== mff – mitochondrial fission factor in Danio rerio ==

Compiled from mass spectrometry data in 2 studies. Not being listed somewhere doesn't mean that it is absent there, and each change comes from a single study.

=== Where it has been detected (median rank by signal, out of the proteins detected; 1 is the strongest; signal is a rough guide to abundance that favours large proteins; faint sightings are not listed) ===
* ventricle: rank 2500 of 5000 (1 study)
* atrium: rank 2800 of 5300 (1 study)
* embryo: rank 5300 of 7700 (1 study)